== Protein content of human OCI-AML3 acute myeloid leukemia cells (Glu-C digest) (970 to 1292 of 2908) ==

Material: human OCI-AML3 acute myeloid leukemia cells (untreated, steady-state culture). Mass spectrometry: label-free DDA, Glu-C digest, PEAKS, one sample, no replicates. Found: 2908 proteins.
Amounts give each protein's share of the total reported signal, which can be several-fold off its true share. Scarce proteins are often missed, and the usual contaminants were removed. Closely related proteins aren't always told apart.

- ABCD1, ATP-binding cassette sub-family D member 1 | 100 ppm
- NDUFA13, NADH dehydrogenase [ubiquinone] 1 alpha subcomplex subunit 13 | 100 ppm
- AGK, Acylglycerol kinase, mitochondrial | 100 ppm
- SLC25A3, Solute carrier family 25 member 3 | 100 ppm
- NENF, Neudesin | 100 ppm
- EXOSC3, Exosome complex component RRP40 | 100 ppm
- STING1, Stimulator of interferon genes protein | 100 ppm
- CDK1, Cyclin-dependent kinase 1 | 100 ppm
- SLC43A3, Equilibrative nucleobase transporter 1 | 100 ppm
- EIF4G3, Eukaryotic translation initiation factor 4 gamma 3 | 100 ppm
- THOC2, THO complex subunit 2 | 100 ppm
- NDUFS3, NADH dehydrogenase [ubiquinone] iron-sulfur protein 3, mitochondrial | 100 ppm
- CHAMP1, Chromosome alignment-maintaining phosphoprotein 1 | 100 ppm
- BZW2, eIF5-mimic protein 1 | 100 ppm
- POLD1, DNA polymerase delta catalytic subunit | 100 ppm
- PLCB2, 1-phosphatidylinositol 4,5-bisphosphate phosphodiesterase beta-2 | 100 ppm
- KDM1A, Lysine-specific histone demethylase 1A | 100 ppm
- CDK2, Cyclin-dependent kinase 2 | 100 ppm
- GRHPR, Glyoxylate reductase/hydroxypyruvate reductase | 100 ppm
- VAPA, Vesicle-associated membrane protein-associated protein A | 100 ppm
- PSMB4, Proteasome subunit beta type-4 | 100 ppm
- MAP2K2, Dual specificity mitogen-activated protein kinase kinase 2 | 100 ppm
- PHF3, PHD finger protein 3 | 100 ppm
- VPS4B, Vacuolar protein sorting-associated protein 4B | 99 ppm
- NDUFB11, NADH dehydrogenase [ubiquinone] 1 beta subcomplex subunit 11, mitochondrial | 99 ppm
- MORC3, MORC family CW-type zinc finger protein 3 | 99 ppm
- LLPH, Protein LLP homolog | 99 ppm
- IMPA1, Inositol monophosphatase 1 | 99 ppm
- PYCR1, Pyrroline-5-carboxylate reductase 1, mitochondrial | 99 ppm
- TUBA1C, Tubulin alpha-1C chain | 98 ppm
- LYPLA2, Acyl-protein thioesterase 2 | 98 ppm
- TUBGCP2, Gamma-tubulin complex component 2 | 98 ppm
- BOD1L1, Biorientation of chromosomes in cell division protein 1-like 1 | 97 ppm
- MRPS17, Small ribosomal subunit protein uS17m | 97 ppm
- TP53BP1, TP53-binding protein 1 | 97 ppm
- SPTLC1, Serine palmitoyltransferase 1 | 97 ppm
- CENPF, Centromere protein F | 97 ppm
- PFKL, ATP-dependent 6-phosphofructokinase, liver type | 97 ppm
- CHORDC1, Cysteine and histidine-rich domain-containing protein 1 | 97 ppm
- ROCK1, Rho-associated protein kinase 1 | 96 ppm
- EIF1B, Eukaryotic translation initiation factor 1b | 96 ppm
- TAF15, TATA-binding protein-associated factor 2N | 96 ppm
- PKN1, Serine/threonine-protein kinase N1 | 96 ppm
- MESD, LRP chaperone MESD | 96 ppm
- PSMD4, 26S proteasome non-ATPase regulatory subunit 4 | 96 ppm
- IRF8, Interferon regulatory factor 8 | 96 ppm
- FKBP2, Peptidyl-prolyl cis-trans isomerase FKBP2 | 96 ppm
- PSMD1, 26S proteasome non-ATPase regulatory subunit 1 | 96 ppm
- BLOC1S2, Biogenesis of lysosome-related organelles complex 1 subunit 2 | 95 ppm
- KCTD12, BTB/POZ domain-containing protein KCTD12 | 95 ppm
- NOP14, Nucleolar protein 14 | 95 ppm
- HEBP2, Heme-binding protein 2 | 95 ppm
- AHNAK, Neuroblast differentiation-associated protein AHNAK | 94 ppm
- BAG6, Large proline-rich protein BAG6 | 94 ppm
- HYPK, Huntingtin-interacting protein K | 94 ppm
- RACK1, Small ribosomal subunit protein RACK1 | 94 ppm
- SET, Protein SET | 94 ppm
- NDUFS1, NADH-ubiquinone oxidoreductase 75 kDa subunit, mitochondrial | 94 ppm
- LAMTOR1, Ragulator complex protein LAMTOR1 | 93 ppm
- PMPCB, Mitochondrial-processing peptidase subunit beta | 93 ppm
- MRRF, Ribosome-recycling factor, mitochondrial | 93 ppm
- PGAM1, Phosphoglycerate mutase 1 | 92 ppm
- DNAJC3, DnaJ homolog subfamily C member 3 | 92 ppm
- ADGRE5, Adhesion G protein-coupled receptor E5 | 92 ppm
- ALDH1L2, Mitochondrial 10-formyltetrahydrofolate dehydrogenase | 92 ppm
- TMED9, Transmembrane emp24 domain-containing protein 9 | 92 ppm
- SNX5, Sorting nexin-5 | 92 ppm
- MSH6, DNA mismatch repair protein Msh6 | 92 ppm
- POP1, Ribonucleases P/MRP protein subunit POP1 | 92 ppm
- SGTA, Small glutamine-rich tetratricopeptide repeat-containing protein alpha | 92 ppm
- DIAPH1, Protein diaphanous homolog 1 | 91 ppm
- SCARB2, Lysosome membrane protein 2 | 91 ppm
- WAC, WW domain-containing adapter protein with coiled-coil | 91 ppm
- NSDHL, Sterol-4-alpha-carboxylate 3-dehydrogenase, decarboxylating | 91 ppm
- PCID2, PCI domain-containing protein 2 | 91 ppm
- HMGB3, High mobility group protein B3 | 91 ppm
- DNAJC2, DnaJ homolog subfamily C member 2 | 90 ppm
- TIPRL, TIP41-like protein | 90 ppm
- COPS7B, COP9 signalosome complex subunit 7b | 90 ppm
- PPT1, Palmitoyl-protein thioesterase 1 | 90 ppm
- EPS15, Epidermal growth factor receptor substrate 15 | 89 ppm
- TBL2, Transducin beta-like protein 2 | 89 ppm
- CBL, E3 ubiquitin-protein ligase CBL | 89 ppm
- DTD1, D-aminoacyl-tRNA deacylase 1 | 89 ppm
- RIMOC1, RAB7A-interacting MON1-CCZ1 complex subunit 1 | 89 ppm
- TRAF2, TNF receptor-associated factor 2 | 89 ppm
- SPN, Leukosialin | 89 ppm
- NPTN, Neuroplastin | 89 ppm
- ERLIN1, Erlin-1 | 88 ppm
- SYAP1, Synapse-associated protein 1 | 88 ppm
- RPS15, Small ribosomal subunit protein uS19 | 88 ppm
- RFC2, Replication factor C subunit 2 | 88 ppm
- DDX51, ATP-dependent RNA helicase DDX51 | 88 ppm
- RNF114, E3 ubiquitin-protein ligase RNF114 | 88 ppm
- RNASEH2A, Ribonuclease H2 subunit A | 88 ppm
- COPS4, COP9 signalosome complex subunit 4 | 88 ppm
- SFXN1, Sideroflexin-1 | 88 ppm
- IDH2, Isocitrate dehydrogenase [NADP], mitochondrial | 88 ppm
- PEX14, Peroxisomal membrane protein PEX14 | 88 ppm
- ACSL4, Long-chain-fatty-acid--CoA ligase 4 | 87 ppm
- HSD17B10, 3-hydroxyacyl-CoA dehydrogenase type-2 | 87 ppm
- ARHGAP30, Rho GTPase-activating protein 30 | 87 ppm
- SYPL1, Synaptophysin-like protein 1 | 87 ppm
- SQOR, Sulfide:quinone oxidoreductase, mitochondrial | 87 ppm
- TBC1D10B, TBC1 domain family member 10B | 87 ppm
- GTF3C6, General transcription factor 3C polypeptide 6 | 86 ppm
- PSMB10, Proteasome subunit beta type-10 | 86 ppm
- GRPEL1, GrpE protein homolog 1, mitochondrial | 86 ppm
- MPRIP, Myosin phosphatase Rho-interacting protein | 86 ppm
- LPXN, Leupaxin | 86 ppm
- PPP1R10, Serine/threonine-protein phosphatase 1 regulatory subunit 10 | 86 ppm
- CSNK2A1, Casein kinase II subunit alpha | 86 ppm
- PAK2, Serine/threonine-protein kinase PAK 2 | 85 ppm
- RPS9, Small ribosomal subunit protein uS4 | 85 ppm
- PPP1R7, Protein phosphatase 1 regulatory subunit 7 | 85 ppm
- DNTTIP2, Deoxynucleotidyltransferase terminal-interacting protein 2 | 85 ppm
- PPP2CB, Serine/threonine-protein phosphatase 2A catalytic subunit beta isoform | 85 ppm
- TPM4, Tropomyosin alpha-4 chain | 85 ppm
- SCAF4, SR-related and CTD-associated factor 4 | 85 ppm
- MAT2A, S-adenosylmethionine synthase isoform type-2 | 84 ppm
- CCDC86, Coiled-coil domain-containing protein 86 | 84 ppm
- SLC2A5, Solute carrier family 2, facilitated glucose transporter member 5 | 84 ppm
- ATP6V0D1, V-type proton ATPase subunit d 1 | 84 ppm
- GNB1, Guanine nucleotide-binding protein G(I)/G(S)/G(T) subunit beta-1 | 84 ppm
- GSPT1, Eukaryotic peptide chain release factor GTP-binding subunit ERF3A | 84 ppm
- DARS2, Aspartate--tRNA ligase, mitochondrial | 84 ppm
- UBA6, Ubiquitin-like modifier-activating enzyme 6 | 84 ppm
- CDC73, Parafibromin | 84 ppm
- ATAD1, Outer mitochondrial transmembrane helix translocase | 83 ppm
- NIPBL, Nipped-B-like protein | 83 ppm
- LSM7, U6 snRNA-associated Sm-like protein LSm7 | 83 ppm
- EIF2B3, Translation initiation factor eIF2B subunit gamma | 83 ppm
- PPP1CC, Serine/threonine-protein phosphatase PP1-gamma catalytic subunit | 83 ppm
- SELENOH, Selenoprotein H | 83 ppm
- WDR77, Methylosome protein WDR77 | 83 ppm
- HDGFL2, Hepatoma-derived growth factor-related protein 2 | 83 ppm
- RSU1, Ras suppressor protein 1 | 83 ppm
- LPCAT1, Lysophosphatidylcholine acyltransferase 1 | 83 ppm
- TSNAX, Translin-associated protein X | 82 ppm
- DUSP12, Dual specificity protein phosphatase 12 | 82 ppm
- HSDL2, Hydroxysteroid dehydrogenase-like protein 2 | 82 ppm
- MRPL54, Large ribosomal subunit protein mL54 | 82 ppm
- POLR2F, DNA-directed RNA polymerases I, II, and III subunit RPABC2 | 82 ppm
- CIP2A, Protein CIP2A | 82 ppm
- FERMT3, Fermitin family homolog 3 | 82 ppm
- TNKS1BP1, 182 kDa tankyrase-1-binding protein | 82 ppm
- LAIR1, Leukocyte-associated immunoglobulin-like receptor 1 | 82 ppm
- SLC4A1AP, Kanadaptin | 82 ppm
- UAP1, UDP-N-acetylhexosamine pyrophosphorylase | 81 ppm
- HIGD2A, HIG1 domain family member 2A, mitochondrial | 81 ppm
- PHF5A, PHD finger-like domain-containing protein 5A | 80 ppm
- AKR1B1, Aldo-keto reductase family 1 member B1 | 80 ppm
- PSD4, PH and SEC7 domain-containing protein 4 | 80 ppm
- HK1, Hexokinase-1 | 80 ppm
- HNRNPH2, Heterogeneous nuclear ribonucleoprotein H2 | 80 ppm
- RAVER1, Ribonucleoprotein PTB-binding 1 | 80 ppm
- CAPNS1, Calpain small subunit 1 | 80 ppm
- IK, Protein Red | 80 ppm
- TACO1, Translational activator of cytochrome c oxidase 1 | 79 ppm
- MRPS22, Small ribosomal subunit protein mS22 | 79 ppm
- ACTR1A, Alpha-centractin | 79 ppm
- ZC3H4, Zinc finger CCCH domain-containing protein 4 | 79 ppm
- CSNK2A2, Casein kinase II subunit alpha' | 79 ppm
- UBL4A, Ubiquitin-like protein 4A | 79 ppm
- TACC3, Transforming acidic coiled-coil-containing protein 3 | 78 ppm
- NIFK, MKI67 FHA domain-interacting nucleolar phosphoprotein | 78 ppm
- PPM1F, Protein phosphatase 1F | 78 ppm
- GTF3C5, General transcription factor 3C polypeptide 5 | 78 ppm
- MAX, Protein max | 78 ppm
- UFD1, Ubiquitin recognition factor in ER-associated degradation protein 1 | 78 ppm
- EXOSC5, Exosome complex component RRP46 | 78 ppm
- DNAJA2, DnaJ homolog subfamily A member 2 | 78 ppm
- DHX15, ATP-dependent RNA helicase DHX15 | 78 ppm
- HAUS6, HAUS augmin-like complex subunit 6 | 78 ppm
- GATD1, Glutamine amidotransferase-like class 1 domain-containing protein 1 | 77 ppm
- TM9SF2, Transmembrane 9 superfamily member 2 | 77 ppm
- PRPF4, U4/U6 small nuclear ribonucleoprotein Prp4 | 77 ppm
- PRPSAP2, Phosphoribosyl pyrophosphate synthase-associated protein 2 | 77 ppm
- ALDH2, Aldehyde dehydrogenase, mitochondrial | 77 ppm
- LYAR, Cell growth-regulating nucleolar protein | 77 ppm
- RBM25, RNA-binding protein 25 | 77 ppm
- MARCKS, Myristoylated alanine-rich C-kinase substrate | 77 ppm
- GBE1, 1,4-alpha-glucan-branching enzyme | 77 ppm
- MYO1F, Unconventional myosin-If | 77 ppm
- ERLIN2, Erlin-2 | 76 ppm
- ISG15, Ubiquitin-like protein ISG15 | 76 ppm
- POLR1A, DNA-directed RNA polymerase I subunit RPA1 | 76 ppm
- SMU1, WD40 repeat-containing protein SMU1 | 76 ppm
- CDK5RAP3, CDK5 regulatory subunit-associated protein 3 | 76 ppm
- PPP6C, Serine/threonine-protein phosphatase 6 catalytic subunit | 76 ppm
- FNTA, Protein farnesyltransferase/geranylgeranyltransferase type-1 subunit alpha | 75 ppm
- CDK6, Cyclin-dependent kinase 6 | 75 ppm
- TSN, Translin | 75 ppm
- GAA, Lysosomal alpha-glucosidase | 75 ppm
- SRM, Spermidine synthase | 75 ppm
- CYBA, Cytochrome b-245 light chain | 75 ppm
- FOXK1, Forkhead box protein K1 | 74 ppm
- PWP2, Periodic tryptophan protein 2 homolog | 74 ppm
- GOLGA3, Golgin subfamily A member 3 | 74 ppm
- CPNE1, Copine-1 | 74 ppm
- NXN, Nucleoredoxin | 74 ppm
- SYNGR2, Synaptogyrin-2 | 74 ppm
- GSR, Glutathione reductase, mitochondrial | 73 ppm
- MPI, Mannose-6-phosphate isomerase | 73 ppm
- GPS1, COP9 signalosome complex subunit 1 | 73 ppm
- ZPR1, Zinc finger protein ZPR1 | 73 ppm
- NUDT1, Oxidized purine nucleoside triphosphate hydrolase | 73 ppm
- EXOSC6, Exosome complex component MTR3 | 73 ppm
- TOMM34, Mitochondrial import receptor subunit TOM34 | 73 ppm
- TTC4, Tetratricopeptide repeat protein 4 | 72 ppm
- HSPA14, Heat shock 70 kDa protein 14 | 72 ppm
- GPKOW, G-patch domain and KOW motifs-containing protein | 72 ppm
- MAPK1, Mitogen-activated protein kinase 1 | 71 ppm
- TCERG1, Transcription elongation regulator 1 | 71 ppm
- TMX1, Thioredoxin-related transmembrane protein 1 | 71 ppm
- GATAD2B, Transcriptional repressor p66-beta | 71 ppm
- OXSR1, Serine/threonine-protein kinase OSR1 | 71 ppm
- FKBP11, Peptidyl-prolyl cis-trans isomerase FKBP11 | 71 ppm
- IKBKG, NF-kappa-B essential modulator | 71 ppm
- PBRM1, Protein polybromo-1 | 71 ppm
- SSR1, Translocon-associated protein subunit alpha | 71 ppm
- COPS3, COP9 signalosome complex subunit 3 | 71 ppm
- DCUN1D1, DCN1-like protein 1 | 71 ppm
- PRP4K, Serine/threonine-protein kinase PRP4 homolog | 71 ppm
- NAV3, Neuron navigator 3 | 70 ppm
- HEATR1, HEAT repeat-containing protein 1 | 70 ppm
- PTRHD1, Putative peptidyl-tRNA hydrolase PTRHD1 | 70 ppm
- ALDOC, Fructose-bisphosphate aldolase C | 70 ppm
- PRDX4, Peroxiredoxin-4 | 70 ppm
- RAP1B, Ras-related protein Rap-1b | 70 ppm
- UHRF1, E3 ubiquitin-protein ligase UHRF1 | 70 ppm
- NUDCD3, NudC domain-containing protein 3 | 70 ppm
- NUP205, Nuclear pore complex protein Nup205 | 70 ppm
- TRIM65, E3 ubiquitin-protein ligase TRIM65 | 70 ppm
- NUTF2, Nuclear transport factor 2 | 70 ppm
- WDR75, WD repeat-containing protein 75 | 69 ppm
- SATB2, DNA-binding protein SATB2 | 69 ppm
- ZNF598, E3 ubiquitin-protein ligase ZNF598 | 69 ppm
- HADHB, Trifunctional enzyme subunit beta, mitochondrial | 69 ppm
- UCHL3, Ubiquitin carboxyl-terminal hydrolase isozyme L3 | 68 ppm
- RRM1, Ribonucleoside-diphosphate reductase large subunit | 68 ppm
- ARFGAP3, ADP-ribosylation factor GTPase-activating protein 3 | 68 ppm
- THOP1, Thimet oligopeptidase | 68 ppm
- SDF4, 45 kDa calcium-binding protein | 68 ppm
- PML, Protein PML | 68 ppm
- TERF2IP, Telomeric repeat-binding factor 2-interacting protein 1 | 68 ppm
- ATP6V1D, V-type proton ATPase subunit D | 67 ppm
- UFC1, Ubiquitin-fold modifier-conjugating enzyme 1 | 67 ppm
- ZNF706, Zinc finger protein 706 | 67 ppm
- DCTN1, Dynactin subunit 1 | 67 ppm
- ELOB, Elongin-B | 67 ppm
- SAFB2, Scaffold attachment factor B2 | 67 ppm
- UFL1, E3 UFM1-protein ligase 1 | 67 ppm
- CDKN2AIP, CDKN2A-interacting protein | 66 ppm
- MRPL4, Large ribosomal subunit protein uL4m | 66 ppm
- NMD3, 60S ribosomal export protein NMD3 | 66 ppm
- KPNA3, Importin subunit alpha-4 | 66 ppm
- ARHGEF6, Rho guanine nucleotide exchange factor 6 | 66 ppm
- PHF10, PHD finger protein 10 | 66 ppm
- IRF2BP1, Interferon regulatory factor 2-binding protein 1 | 66 ppm
- GATAD2A, Transcriptional repressor p66-alpha | 66 ppm
- NAT10, RNA cytidine acetyltransferase | 66 ppm
- KPNA4, Importin subunit alpha-3 | 66 ppm
- CRKL, Crk-like protein | 65 ppm
- PITPNA, Phosphatidylinositol transfer protein alpha isoform | 65 ppm
- OGT, UDP-N-acetylglucosamine--peptide N-acetylglucosaminyltransferase 110 kDa subunit | 65 ppm
- PEPD, Xaa-Pro dipeptidase | 65 ppm
- SETDB1, Histone-lysine N-methyltransferase SETDB1 | 65 ppm
- CNPY2, Protein canopy homolog 2 | 65 ppm
- SNX6, Sorting nexin-6 | 65 ppm
- CTNNBL1, Beta-catenin-like protein 1 | 65 ppm
- CSTF3, Cleavage stimulation factor subunit 3 | 65 ppm
- FLYWCH2, FLYWCH family member 2 | 65 ppm
- GGCT, Gamma-glutamylcyclotransferase | 65 ppm
- VAPB, Vesicle-associated membrane protein-associated protein B/C | 64 ppm
- MPHOSPH8, M-phase phosphoprotein 8 | 64 ppm
- DOHH, Deoxyhypusine hydroxylase | 64 ppm
- NAPG, Gamma-soluble NSF attachment protein | 64 ppm
- RUVBL1, RuvB-like 1 | 64 ppm
- ATAD2, ATPase family AAA domain-containing protein 2 | 64 ppm
- MRPS6, Small ribosomal subunit protein bS6m | 64 ppm
- CASP3, Caspase-3 | 64 ppm
- TBCB, Tubulin-folding cofactor B | 63 ppm
- ANXA7, Annexin A7 | 63 ppm
- PPP3R1, Calcineurin subunit B type 1 | 63 ppm
- TRIP11, Thyroid receptor-interacting protein 11 | 63 ppm
- THBD, Thrombomodulin | 63 ppm
- AP1S2, AP-1 complex subunit sigma-2 | 63 ppm
- DNAJC9, DnaJ homolog subfamily C member 9 | 63 ppm
- LRCH4, Leucine-rich repeat and calponin homology domain-containing protein 4 | 63 ppm
- EHD3, EH domain-containing protein 3 | 63 ppm
- THOC3, THO complex subunit 3 | 62 ppm
- PPP1R2, Protein phosphatase inhibitor 2 | 62 ppm
- CNOT1, CCR4-NOT transcription complex subunit 1 | 62 ppm
- YLPM1, YLP motif-containing protein 1 | 62 ppm
- VPS26A, Vacuolar protein sorting-associated protein 26A | 62 ppm
- ZC3HAV1L, Zinc finger CCCH-type antiviral protein 1-like | 62 ppm
- IKBKB, Inhibitor of nuclear factor kappa-B kinase subunit beta | 62 ppm
- SIKE1, Suppressor of IKBKE 1 | 61 ppm
- TNFAIP8L2, Tumor necrosis factor alpha-induced protein 8-like protein 2 | 61 ppm
- NCOA5, Nuclear receptor coactivator 5 | 61 ppm
- CCS, Copper chaperone for superoxide dismutase | 61 ppm
- DRAP1, Dr1-associated corepressor | 61 ppm
- MTHFD1L, Monofunctional C1-tetrahydrofolate synthase, mitochondrial | 61 ppm
- CARM1, Histone-arginine methyltransferase CARM1 | 61 ppm
- NUDT21, Cleavage and polyadenylation specificity factor subunit 5 | 61 ppm
- ATP8B4, Probable phospholipid-transporting ATPase IM | 60 ppm
- QNG1, Queuosine 5'-phosphate N-glycosylase/hydrolase | 60 ppm
- RPL37, Large ribosomal subunit protein eL37 | 60 ppm
- BOP1, Ribosome biogenesis protein BOP1 | 60 ppm
- IKBIP, Inhibitor of nuclear factor kappa-B kinase-interacting protein | 60 ppm
- NXF1, Nuclear RNA export factor 1 | 60 ppm
- SNRPF, Small nuclear ribonucleoprotein F | 60 ppm
- DGCR8, Microprocessor complex subunit DGCR8 | 60 ppm
- IGBP1, Immunoglobulin-binding protein 1 | 60 ppm
- RABGGTA, Geranylgeranyl transferase type-2 subunit alpha | 59 ppm
- CCDC6, Coiled-coil domain-containing protein 6 | 59 ppm
- SAAL1, Protein SAAL1 | 59 ppm
- ELMO2, Engulfment and cell motility protein 2 | 59 ppm
- PSMA1, Proteasome subunit alpha type-1 | 59 ppm
- GCLM, Glutamate--cysteine ligase regulatory subunit | 59 ppm
- CHCHD5, Coiled-coil-helix-coiled-coil-helix domain-containing protein 5 | 59 ppm
- AKAP1, A-kinase anchor protein 1, mitochondrial | 59 ppm